# A0A3B5ZRK2 – lactoylglutathione lyase, Triticum aestivum

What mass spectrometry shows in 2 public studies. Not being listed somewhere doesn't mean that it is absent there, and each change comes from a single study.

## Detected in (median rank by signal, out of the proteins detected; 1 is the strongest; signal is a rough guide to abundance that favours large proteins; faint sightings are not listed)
• wheat flour — #630 of 1900 (1 study)
• sourdough bread (microbial community with Triticum aestivum) — #960 of 1800 (1 study)
• sourdough (microbial community with Triticum aestivum) — #1400 of 2500 (1 study)
• leaf — #2400 of 4100 (1 study)